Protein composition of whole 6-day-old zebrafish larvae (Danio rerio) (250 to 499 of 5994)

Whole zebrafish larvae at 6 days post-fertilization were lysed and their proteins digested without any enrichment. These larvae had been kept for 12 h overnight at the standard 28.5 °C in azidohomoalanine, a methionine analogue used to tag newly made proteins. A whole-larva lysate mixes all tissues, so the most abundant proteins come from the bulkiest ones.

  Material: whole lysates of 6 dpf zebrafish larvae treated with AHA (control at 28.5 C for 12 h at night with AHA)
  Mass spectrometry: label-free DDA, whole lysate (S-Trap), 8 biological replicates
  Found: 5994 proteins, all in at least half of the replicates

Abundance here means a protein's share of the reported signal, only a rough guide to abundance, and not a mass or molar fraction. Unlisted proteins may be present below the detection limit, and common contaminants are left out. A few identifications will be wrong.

High mobility group AT-hook 1a (hmga1) [E9QD31]: 620 ppm; Large ribosomal subunit protein eL13 (rpl13) [Q90Z10]: 620 ppm; Serine (Or cysteine) proteinase inhibitor, clade A (Alpha-1 antiproteinase, antitrypsin), member 1 (wu:fb61c07) [Q5SPJ4]: 620 ppm; Ribosomal protein L15 (rpl15) [Q6DHS3]: 620 ppm; 60S ribosomal protein L6 (wu:fa93h05) [Q567N5]: 620 ppm; Myosin, heavy chain 9b, non-muscle (myh9b) [F1QC64]: 620 ppm; Dihydropyrimidinase-like 5a (dpysl5a) [A0A2R8Q5K7]: 610 ppm; Heterogeneous nuclear ribonucleoprotein M (si:ch211-197g15.1) [F1R2E0]: 600 ppm; AP complex subunit beta (fa16e07) [Q6NYJ9]: 600 ppm; Fructose-bisphosphate aldolase B (aldob) [Q8JH71]: 590 ppm; Acetyl-CoA acetyltransferase, mitochondrial (acat1) [Q6AZA0]: 590 ppm; Ubiquinol-cytochrome c reductase core protein 1 (uqcrc1) [A0A2R8Q5U6]: 580 ppm; 60S ribosomal protein L28 (rpl28l) [F1QFV6]: 580 ppm; Crystallin, gamma MX,-like 2 (zgc:110021) [Q4VBU2]: 570 ppm; Peptidyl-prolyl cis-trans isomerase (ppib) [F6NLI6]: 570 ppm; Parvalbumin 4 (hm:zehn1044) [Q6IMW7]: 570 ppm; Myosin-binding protein Cb (mybpc2b) [F1R6I7]: 570 ppm; Ubiquinol-cytochrome c reductase core protein 2b (uqcrc2) [Q6IQ59]: 560 ppm; Dihydropyrimidinase-related protein 2 (dpysl2b) [A0A2R8QFM8]: 560 ppm.
Troponin I type 2b (skeletal, fast), tandem duplicate 2 (zgc:92191) [Q6DHP2]: 560 ppm; Vacuolar proton pump subunit B (atp6v1ba) [Q6PC68]: 560 ppm; Filamin C, gamma b (actin-binding protein 280) (flncb) [F1QL44]: 560 ppm; Epiplakin 1 (cb159) [I3ISA6]: 560 ppm; Betaine--homocysteine S-methyltransferase 1 (bhmt) [F1QU55]: 550 ppm; Hydroxyacyl-CoA dehydrogenase trifunctional multienzyme complex subunit beta (hadhb) [A0A2R8RRC9]: 550 ppm; Heat shock 10 protein 1 (cpn10) [Q6IQI7]: 550 ppm; Cellular retinaldehyde-binding protein b (CRALBPb) [Q6P027]: 550 ppm; L-lactate dehydrogenase A chain (ldha) [Q9PVK5]: 550 ppm; Microtubule-associated protein (LOC100001114) [A0A0G2KZ18]: 550 ppm; AP-2 complex subunit alpha (ap2a1) [X1WD71]: 550 ppm; Large ribosomal subunit protein uL2 (rpl8) [Q6P0V6]: 550 ppm; Far upstream element (FUSE)-binding protein 1 (fubp1) [A0A2R8RQC2]: 540 ppm; AMP deaminase (zgc:77905) [Q6P3G5]: 540 ppm; Large ribosomal subunit protein uL29 (rpl35) [Q8JHJ1]: 540 ppm; ATP synthase subunit gamma (atp5c1) [Q5RH26]: 540 ppm; Large ribosomal subunit protein eL20 (rpl18a) [Q7ZWJ4]: 540 ppm; 4-trimethylaminobutyraldehyde dehydrogenase A (aldh9a1a) [Q7ZVB2]: 530 ppm; Collagen, type VI, alpha 1 (col6a1) [F1Q6P3]: 530 ppm.
Uncharacterized protein (flna) [A0A2R8Q720]: 530 ppm; Protein phosphatase 2 (Formerly 2A), regulatory subunit A, beta isoform (ppp2r1b) [Q642H5]: 530 ppm; Calcium-transporting ATPase (atp2b4) [F1QKF2]: 530 ppm; Dynein, cytoplasmic 1, heavy chain 1 (dync1h1) [A0A0G2L009]: 520 ppm; Phosphoglycerate mutase (zgc:63876) [Q7T3G4]: 520 ppm; Flotillin (flot1) [F1QEW4]: 520 ppm; High mobility group box 2b (hmgb2) [Q66IB6]: 510 ppm; Calcium/calmodulin-dependent protein kinase (camk2b1) [A2BGW3]: 510 ppm; ATP synthase subunit d, mitochondrial (atp5h) [Q6PC77]: 510 ppm; Coactosin-like 1 (COTL1) [Q6PFT7]: 510 ppm; Opn1sw1 protein (opn1sw1) [Q6P981]: 500 ppm; Guanine nucleotide binding protein (G protein), alpha activating activity polypeptide O (gnao1) [Q6PBP1]: 500 ppm; ATP synthase subunit b (atp5pb) [B8JIS1]: 500 ppm; Calpain-3 (capn3) [Q66HU4]: 500 ppm; Cfl1 protein (CFL1) [Q7ZWD8]: 500 ppm; Stathmin (fj38b07) [Q568Q7]: 500 ppm; Large ribosomal subunit protein uL1 (rpl10a) [Q6PC69]: 490 ppm; Heterogeneous nuclear ribonucleoprotein Ub (hnrnpu) [Q5RHQ7]: 490 ppm; Hemoglobin alpha embryonic-3 (hbae3) [F6P497]: 490 ppm.
Synaptosomal-associated protein 25-A (snap25a) [Q5TZ66]: 490 ppm; 40S ribosomal protein S11 (wu:fa91c09) [Q7ZV05]: 480 ppm; Splicing factor proline/glutamine-rich (sfpq) [Q1L8R2]: 480 ppm; Collagen, type VI, alpha 2 (col6a2) [E7FCV8]: 480 ppm; Tubulin alpha chain (LOC107551929) [Q6NWJ5]: 480 ppm; Pyruvate carboxylase (PYCb) [F1QYZ6]: 470 ppm; Interleukin enhancer-binding factor 2 homolog (ilf2) [Q6NZ06]: 470 ppm; Heat shock protein 90, alpha (cytosolic), class A member 1, tandem duplicate 2 (hsp90a.2) [Q5RG12]: 470 ppm; Aspartate aminotransferase (got2b) [F1QCD4]: 470 ppm; Solute carrier family 25 member 12 (slc25a12) [A0A0R4IHT0]: 460 ppm; Tropomyosin 2 (beta) (fj63f03) [Q6IQD7]: 460 ppm; Proteasome (Prosome, macropain) 26S subunit, non-ATPase, 3 (zgc:65867) [Q6NYV1]: 460 ppm; ELAV-like protein (elavl1) [F1QM02]: 460 ppm; Acidic (leucine-rich) nuclear phosphoprotein 32 family, member B (cb908) [F1Q4N7]: 460 ppm; Phosphoglucomutase 1 (pgm1) [F1QF00]: 460 ppm; Acidic leucine-rich nuclear phosphoprotein 32 family member A (anp32a) [Q7ZUP0]: 460 ppm; Matn3a protein (ns:zf-e359) [Q68EK6]: 460 ppm; SET nuclear proto-oncogene b (setb) [A0A2R8QJ70]: 450 ppm; Oxoglutarate dehydrogenase (succinyl-transferring) (im:7045267) [B8JI08]: 450 ppm.
Electron transfer flavoprotein subunit alpha (wu:fd06h11) [Q7ZUS9]: 450 ppm; Syntaxin 1B (LOC122148769) [Q1MTI1]: 450 ppm; Polyadenylate-binding protein 1A (pabpc1a) [F1QB54]: 450 ppm; Adenylyl cyclase-associated protein (fj98f01) [Q6YBS2]: 450 ppm; Alpha-1,4 glucan phosphorylase (zgc:63642) [E7EXT3]: 450 ppm; Superoxide dismutase [Cu-Zn] (sod1) [O73872]: 450 ppm; Reticulon (rtn5) [Q4G5V7]: 440 ppm; Serine--pyruvate aminotransferase (agxt) [Q6PHK4]: 440 ppm; Ribosomal protein S14 (fa92e08) [Q6PBW3]: 440 ppm; RAB10, member RAS oncogene family (zgc:92757) [Q6DGV5]: 440 ppm; Tubulin beta chain (fj33a08) [Q6PE34]: 430 ppm; Internexin neuronal intermediate filament protein, alpha b (gefiltin) [F1Q8F1]: 430 ppm; Fatty acid-binding protein 6, ileal (gastrotropin) (zgc:92421) [Q6IMW5]: 430 ppm; Moesin a (msna) [Q66I42]: 430 ppm; Large ribosomal subunit protein eL27 (rpl27) [Q7ZV82]: 430 ppm; Beta A2-crystallin (cryba2) [Q6IQU2]: 430 ppm; Envoplakin a (evpl) [F1Q4X8]: 430 ppm; Ryanodine receptor 1 (ryr1b) [F1QEX9]: 420 ppm; Actin alpha 2, smooth muscle (acta2) [F8W3L1]: 420 ppm.
Collagen type II, alpha 1 (col2a1) [Q2LDA1]: 420 ppm; Transaldolase (taldo1) [A0A1L1QZF2]: 420 ppm; 40S ribosomal protein S25 (rps25) [G1K2N0]: 420 ppm; Uncharacterized protein LOC321113 (neff1) [Q7SZP4]: 420 ppm; Actinodin1 (fa96a05) [E7F5V5]: 420 ppm; Fumarate hydratase, mitochondrial (fh) [Q7SX99]: 420 ppm; MARCKS-related protein 1-B (marcksl1b) [Q6NWH2]: 420 ppm; Sodium/potassium-transporting ATPase subunit beta (wu:fc09e11) [Q9DGL2]: 420 ppm; Profilin (fa91a03) [E7F0A1]: 420 ppm; Heterogeneous nuclear ribonucleoprotein A0a (fc01g05) [F1QS28]: 410 ppm; Amino acid transporter (slc1a2b) [A0A0R4IGM0]: 410 ppm; Sodium/potassium-transporting ATPase subunit alpha (atp1a1a.4) [B8JKS7]: 410 ppm; Immunoglobulin-like and fibronectin type III domain-containing 1, tandem duplicate 3 (igfn1.3) [X1WI01]: 410 ppm; 60S ribosomal protein L35a (zgc:92859) [Q6DGM0]: 410 ppm; Inorganic diphosphatase (ppa1b) [B7ZD39]: 410 ppm; Recoverin 3 (rcv2b) [Q1LUD3]: 410 ppm; Proto-oncogene tyrosine-protein kinase Src (src) [Q1JPZ3]: 400 ppm; Myosin, light chain 4, alkali (myl4) [F1Q6V0]: 400 ppm; Creatine kinase (fb37h03) [Q7ZUN7]: 400 ppm.
Aldehyde dehydrogenase 2 family member, tandem duplicate 2 (aldh2.2) [F1QZU7]: 400 ppm; Actin (acta1a) [Q6XNL8]: 400 ppm; Non-POU domain-containing, octamer-binding (wu:fb40d10) [Q802Z5]: 400 ppm; NADH-cytochrome b5 reductase (cyb5r1) [F1QJ75]: 400 ppm; Neural cell adhesion molecule 1a (ncam1a) [A0A0R4IAW3]: 400 ppm; 14-3-3 protein beta/alpha-B (ywhabb) [F1RBF6]: 400 ppm; Ubiquinol-cytochrome c reductase core protein 2a (fb33d01) [F1QJE0]: 390 ppm; Cytochrome c oxidase polypeptide Va (zgc:114165) [Q4VBU7]: 390 ppm; Cytochrome c (cyc) [Q6IQM2]: 390 ppm; Cullin-associated and neddylation-dissociated 1 (cand1) [Q5TYZ5]: 390 ppm; Cytochrome b-c1 complex subunit Rieske, mitochondrial (fb78f10) [A7MCR1]: 390 ppm; Glutathione transferase (gstm.1) [B8JIS8]: 390 ppm; Calretinin (calb2l) [Q6PC44]: 390 ppm; Atrial myosin light chain (zgc:77943) [Q7ZUB0]: 390 ppm; Annexin (ANXIV) [Q804G7]: 390 ppm; Visinin-like protein 1 (LOC115574010) [F6NI63]: 390 ppm; Talin 1 (tln1) [A0A0R4IDZ8]: 380 ppm; Serine and arginine-rich-splicing factor 3b (sfrs3) [A5WWG4]: 380 ppm; Arrestin-C (arr3b) [A0A0R4IMS8]: 380 ppm.
ATPase H+-transporting V1 subunit E1b (atp6v1e1b) [Q6NWK4]: 380 ppm; Dihydrolipoyl dehydrogenase (dldh) [Q6TNU6]: 380 ppm; H1.10 linker histone (h1-10) [F1QY27]: 380 ppm; 26S proteasome non-ATPase regulatory subunit 1 (zgc:55818) [F1QK93]: 380 ppm; Calreticulin (calr) [Q6PE26]: 380 ppm; Succinate--CoA ligase (wu:fb18c11) [Q6PBI0]: 380 ppm; Collagen, type VI, alpha 4a (col6a4a) [F1Q924]: 380 ppm; Calpain inhibitor (sb:cb966) [F1QZT8]: 380 ppm; Plastin-3 (pls3) [Q6DG81]: 380 ppm; F-actin-capping protein subunit beta (wu:fk65f06) [Q7SXP1]: 380 ppm; Medium-chain specific acyl-CoA dehydrogenase, mitochondrial (MCAD) [A2CG95]: 380 ppm; Nascent polypeptide-associated complex subunit alpha (naca) [A0A0R4IQN8]: 370 ppm; Pre-mRNA-processing factor 8 (id:ibd1257) [A0A0R4J8E6]: 370 ppm; LIM domain-binding 3b (ldb3l) [Q802V0]: 370 ppm; Pyruvate dehydrogenase E1 component subunit alpha (pdha1a) [A0A2R8QAA8]: 370 ppm; Structural maintenance of chromosomes protein (smc3) [Q1LVV8]: 370 ppm; High mobility group box 1a (HMGB1) [Q6NX86]: 370 ppm; Tubulin alpha chain (zgc:73108) [Q6P972]: 370 ppm; Calnexin (wu:fe06b12) [F1QKS4]: 370 ppm.
Heparan sulfate proteoglycan 2 (hspg2) [F1R5K7]: 370 ppm; T-complex protein 1 subunit delta (zgc:65789) [Q6PH46]: 370 ppm; Aldehyde dehydrogenase (NAD(+)) (aldh7a1) [F1QR17]: 370 ppm; Pyruvate dehydrogenase E1 component subunit beta (wu:fc76a05) [Q7T368]: 370 ppm; Type I cytokeratin, enveloping layer,-like (cyt1l) [Q1LXJ7]: 360 ppm; Eukaryotic translation initiation factor 3 subunit A (eif3a) [Q6PCR7]: 360 ppm; Recoverin (rcv2a) [Q6PC38]: 360 ppm; Rab GDP dissociation inhibitor (zgc:110600) [A2AR68]: 360 ppm; Prohibitin (wu:fa18f07) [Q7T1D8]: 360 ppm; Multifunctional fusion protein (aldh4a1) [A0A140LG76]: 360 ppm; Stress-induced phosphoprotein 1 (fb36h09) [Q5RKM3]: 360 ppm; Acetyl-CoA acyltransferase 2 (acaa2) [B0S5C5]: 360 ppm; Protein NDRG2 (ndrg2) [Q5PR98]: 360 ppm; Stomatin (band7.2) [A0A0R4IGK4]: 360 ppm; Tenascin C (tenc) [F1QYE2]: 360 ppm; Acidic leucine-rich nuclear phosphoprotein 32 family member E (anp32e) [Q6NUW5]: 360 ppm; CCT-theta (fa22h09) [A0A0R4IJT8]: 360 ppm; Gamma1b-synuclein (zgc:110133) [Q568R9]: 360 ppm; Structural maintenance of chromosomes protein (im:7158706) [Q6DRM9]: 360 ppm.
CCT-alpha (tcp1) [Q803P2]: 350 ppm; Major vault protein (mvp) [Q6P3L0]: 350 ppm; Thioredoxin (TXN) [Q7ZUI4]: 350 ppm; Beta-synuclein (zgc:66343) [Q7SX92]: 350 ppm; Elongation factor Tu (zgc:110766) [Q5BJ17]: 350 ppm; Cathepsin D (wu:fj17b09) [Q8AWD9]: 350 ppm; Leucine-rich pentatricopeptide repeat-containing (lrpprc) [F5H8N4]: 350 ppm; Protein disulfide-isomerase A4 (cai) [Q1ECX9]: 340 ppm; Cadherin 17, LI cadherin (liver-intestine) (cdh17) [F1RD80]: 340 ppm; AP-2 complex subunit mu (ap2m1) [F1RD00]: 340 ppm; Apolipoprotein Bb, tandem duplicate 1 (apobb) [Q5TZ29]: 340 ppm; Glycogenin 1 (gyg1a) [Q6NV37]: 340 ppm; Proteasome (Prosome, macropain) 26S subunit, ATPase, 5 (wu:fa14g03) [Q6AZC1]: 340 ppm; NOVA alternative-splicing regulator 2 (nova2) [A0A2R8RS68]: 340 ppm; Synaptosome-associated protein 91b (si:ch211-214j24.9) [A0A286Y9N9]: 340 ppm; Nucleoside diphosphate kinase (nme3) [A0A0R4IS05]: 340 ppm; 60S ribosomal protein L11 (zgc:86748) [Q6IQI6]: 340 ppm; Ubiquitin carboxyl-terminal hydrolase (uchl1) [Q6YI49]: 340 ppm; Chromosomal protein D1 (si:ch211-288g17.3) [A3KPI6]: 340 ppm.
Succinate dehydrogenase [ubiquinone] flavoprotein subunit, mitochondrial (sdha) [Q7ZVF3]: 340 ppm; 60S ribosomal protein L12 (rpl12) [A0A2R8Q7N4]: 330 ppm; RNA-binding motif protein 4.2 (Rbm4) [F1Q7F8]: 330 ppm; Dihydropyrimidinase-like 5b (dpysl5b) [Q5RGY8]: 330 ppm; Fibrillarin (fb37g12) [Q7ZTZ4]: 330 ppm; Activating signal cointegrator 1 complex subunit 3 (fb63a09) [B0S754]: 330 ppm; Peroxiredoxin 3 (prdx3) [A8E7G6]: 330 ppm; Ribosomal protein L23a (rpl23a) [F1QGI3]: 330 ppm; 40S ribosomal protein S23 (LOC107557416) [A8KB78]: 330 ppm; Chaperonin-containing TCP1, subunit 6A (zeta 1) (fa95c01) [Q7ZYX4]: 330 ppm; V-type proton ATPase subunit a (atp6v0a1b) [F1QE30]: 330 ppm; Solute carrier family 25 member 11 (slc25a11) [F1R319]: 330 ppm; Eukaryotic translation initiation factor 5A (zgc:77429) [Q7ZUP4]: 330 ppm; KH domain-containing, RNA-binding, signal transduction-associated 1b (khdrbs1l) [Q6NW62]: 330 ppm; Isocitrate dehydrogenase (idh1) [B0UXL2]: 330 ppm; Cone transducin alpha subunit (gnat2) [Q90WX5]: 330 ppm; Non-histone chromosomal protein HMG-like (hmgn1b) [A0A0R4IBX9]: 330 ppm; Apolipoprotein Ba (apoba) [E7FBD3]: 330 ppm; UBC core domain-containing protein (A0A2R8QIN6): 320 ppm.
Calsequestrin (bZ1G18.2) [A0A0R4IKE0]: 320 ppm; Hemoglobin beta embryonic-3 (zgc:110736) [Q5BLF6]: 320 ppm; Myoglobin (mb) [Q6VN46]: 320 ppm; Hexokinase (hk1) [Q6NX09]: 320 ppm; Staphylococcal nuclease domain-containing protein (SN4TDR) [Q5RGK8]: 320 ppm; Heterogeneous nuclear ribonucleoprotein U-like 1 like (hnrnpul1l) [E7F071]: 320 ppm; Profilin (pfn2l) [Q7ZVJ0]: 320 ppm; Apoptosis inhibitor 5 (api5l1) [R4GDP5]: 320 ppm; Synaptotagmin (syt2a) [F1R5C0]: 320 ppm; Villin-1 (vil1l) [F1QVU3]: 320 ppm; Phosphoenolpyruvate carboxykinase (GTP) (zgc:77867) [Q6P3H6]: 310 ppm; Proteasome (Prosome, macropain) 26S subunit, ATPase, 1a (psmc1a) [A8KC30]: 310 ppm; T-complex protein 1 subunit gamma (cct3) [Q7T2P2]: 310 ppm; 60S ribosomal protein L9 (rpl9) [Q6DRM3]: 310 ppm; Myosin, heavy chain 11a, smooth muscle (myh11a) [B3DFS9]: 310 ppm; Laminin subunit gamma-1 (lamc1) [Q1LVF0]: 310 ppm; Sodium/potassium-transporting ATPase subunit beta (atp1b1a) [Q9DGL3]: 310 ppm; Dolichyl-diphosphooligosaccharide--protein glycosyltransferase subunit 1 (rpn1) [F1QTB5]: 310 ppm; Ribosomal protein L5b (fj02g05) [Q6IQB1]: 310 ppm.
Laminin, alpha 5 (lama5) [F1QKW3]: 310 ppm; Collagen, type I, alpha 1a (col1a1a) [F1QJC9]: 310 ppm; Large ribosomal subunit protein uL14 (rpl23) [Q6PC14]: 310 ppm; Profilin (pfn2) [Q802D5]: 310 ppm; Serine/arginine-rich splicing factor 1B (srsf1b) [Q6NYA0]: 300 ppm; 60S ribosomal protein L31 (zgc:136896) [Q24JV3]: 300 ppm; 40S ribosomal protein S6 (wu:fa92e06) [Q6DHL6]: 300 ppm; Coatomer subunit alpha (copa) [F1QDQ1]: 300 ppm; Tropomyosin 3 (zgc:77592) [Q6P0W3]: 300 ppm; Heterogeneous nuclear ribonucleoprotein L (zgc:55429) [Q7ZW09]: 300 ppm; Ribosomal protein L22 (rpl22) [F1QG80]: 300 ppm; Peptidylprolyl isomerase (zgc:73373) [Q6PBJ8]: 300 ppm; High mobility group box 3a (wu:fb17a03) [F1QGP8]: 300 ppm; Annexin (ANX-XIa) [B8A4V2]: 300 ppm; 60S ribosomal protein L17 (zgc:65996) [Q7T1K0]: 300 ppm; Annexin (anxa2a) [A0A2R8QQY8]: 300 ppm; ATP synthase subunit (mg:bb02g11) [Q6P6E0]: 290 ppm; T-complex protein 1 subunit eta (cct7) [B3DKJ0]: 290 ppm; Fatty acid-binding protein 10-A, liver basic (fabp10a) [Q9I8L5]: 290 ppm.
3-monooxygenase/tryptophan 5-monooxygenase activation protein, gamma polypeptide 2 (ywhag2) [E7F354]: 290 ppm; Protein S100 (fa91d07) [Q6XG62]: 290 ppm; Fetuin B (fetub) [E7FE90]: 290 ppm.